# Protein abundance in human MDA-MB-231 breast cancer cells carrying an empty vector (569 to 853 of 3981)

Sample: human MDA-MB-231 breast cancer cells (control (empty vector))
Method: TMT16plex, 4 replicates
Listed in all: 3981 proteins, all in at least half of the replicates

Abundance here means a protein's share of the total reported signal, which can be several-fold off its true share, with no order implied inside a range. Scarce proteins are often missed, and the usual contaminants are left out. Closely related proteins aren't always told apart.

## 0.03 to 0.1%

ABCF1
AKR1B1
ALDH7A1
APEX1
APRT
ATP5PD
BAG2
BCLAF1
CAPZB
CAST
CTTN
DBI
DNAJC8
EIF2S2
EWSR1
FLII
FUS
GEMIN5
HUWE1
IPO4
KHDRBS1
MCM5
NIBAN2
NRDC
NSUN2
PFAS
PPIF
PSMD12
RAB11B
RAD23B
RPL8
SDHA
SKP1
SLIRP
SMC2
SMS
SNRPG
SRSF2
THOP1
TRIM25
U2AF2
UGDH
XPOT
YWHAB

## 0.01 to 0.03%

ABCF2
ACADVL
ACIN1
ACO2
ACTR1A
ADAR
ADSL
ADSS2
AHSA1
AIMP2
ANLN
ANXA7
AP2A1
ARHGEF1
ATL3
ATP5F1C
ATP6V1A
ATP6V1B2
ATP6V1C1
ATXN10
ATXN2L
BAG6
BCAP31
BCCIP
BOP1
BZW2
CALU
CAPZA1
CBX3
CCAR2
CD2AP
CDC5L
CHERP
CHORDC1
CLIC4
CLTB
CLUH
CMPK1
CNN2
COPS4
CPNE3
CRTAP
CSNK2A1
CSNK2A2
CSTF3
CTNNA1
CTNND1
CUL2
CUTA
CYRIB
DAZAP1
DBN1
DCTN1
DDAH1
DDOST
DDX18
DDX39A
DIAPH1
DLAT
DLST
DNAJA2
DNAJC7
DNMBP
DNMT1
DSP
DSTN
EDC4
EEA1
EHD2
EIF1AX
EIF2S3
EIF3H
EIF3J
EIF4A2
EIF4B
EIF4E
EIF5B
ELOC
EPB41L2
ERH
ERO1A
FABP5
FEN1
FERMT2
FTSJ3
G6PD
GFPT1
GLRX3
GLS
GMFB
GNL3
GRB2
GRPEL1
GRSF1
GRWD1
GSPT1
GSS
GSTM3
HADH
HDAC1
HDAC2
HGS
HINT1
HMBS
HNRNPA1
HNRNPUL2
HPCAL1
HSD17B10
HSPB1
IARS2
IMMT
ITGB1
KLC1
KRT19
LGALS3
MACROH2A1
MCM6
METAP2
MMS19
MRPL12
MSH2
MTREX
MVP
NAA50
NANS
NAP1L4
NAXE
NOMO3
NPLOC4
NSF
NUDT5
NUP155
NUP205
NUP98
OAT
OGDH
PAPSS2
PBDC1
PCMT1
PDHB
PDLIM7
PEA15
PEPD
PES1
PFDN6
PFKM
PLAA
PPA2
PPP1R12A
PRDX4
PREP
PRKAR2A
PRPF4
PSMB1
PSMB3
PSMB5
PSMB7
PSMD14
PSMD4
PSMD6
PSMD8
PSMD9
PWP2
RAB1A
RALY
RANBP2
RAP1GDS1
RBM12
RBM25
RCC2
REXO2
RFC4
RGS10
RPA3
RPL14
RPL28
RPL38
RPN2
RPRD1B
RPS28
RPS29
RRM1
RRM2
RRP12
S100A10
SAE1
SAFB
SART3
SCRN1
SEC23B
SEC24C
SEC31A
SF1
SH3GL1
SLC1A5
SMC1A
SNRPA1
SNRPD2
SORD
SRI
SRM
SRP54
SRRM2
SRSF6
SRSF7
SRSF9
SSR1
STAT3
SUCLG2
SUMO2
SUPT5H
TARDBP
TBRG4
TFAM
TJP2
TMOD3
TPD52L2
TRA2B
TSN
TSR1
TXLNA
TXNDC12
U2AF1
UBA2
UBE2I
UMPS
UQCRC1
UQCRC2
UROD
USO1
USP10
USP14
USP5
USP7
UTP20
VBP1
WDR12
WDR82
XRN2
YWHAH
ZNF207